VAMP713, Vesicle-associated membrane protein 713 in Arabidopsis thaliana [Q9LFP1]

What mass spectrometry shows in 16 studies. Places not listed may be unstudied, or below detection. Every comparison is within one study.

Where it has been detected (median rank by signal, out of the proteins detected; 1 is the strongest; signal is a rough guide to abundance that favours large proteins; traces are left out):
• leaf	#1700 of 2600 (1 study)
• root	#3400 of 7600 (3 studies, 1600 to 5200)
• whole plant	#3800 of 6500 (3 studies, 2400 to 4700)
• seedling	#3700 of 5400 (5 studies, 1900 to 4700)

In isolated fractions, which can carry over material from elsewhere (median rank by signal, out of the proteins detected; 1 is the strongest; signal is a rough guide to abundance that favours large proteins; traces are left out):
• leaf, Golgi apparatus	#150 of 730 (1 study)
• cultured cells, clathrin-coated vesicles	#450 of 3400 (1 study)
• root, plasma membrane	#1000 of 4800 (1 study)

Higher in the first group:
• seedlings of Arabidopsis thaliana Col-0; 150 mM NaCl for 2 days vs untreated, in Col-0: quantified only in Col-0 salt (n=3)
• Arabidopsis thaliana Col-0 plants; nitrogen starvation vs control with nitrogen: 1.5x (n=4)
• Arabidopsis thaliana plants; nitrogen starvation vs control with nitrogen, in atg5 knockout: 2.2x (n=4)
• Arabidopsis thaliana plants; nitrogen starvation vs control with nitrogen, in atg7 knockout: 1.7x (n=4)

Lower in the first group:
• whole Arabidopsis thaliana plants; var1-1 mutant vs wild type, under cold stress at 12 °C: 2.1x (n=3)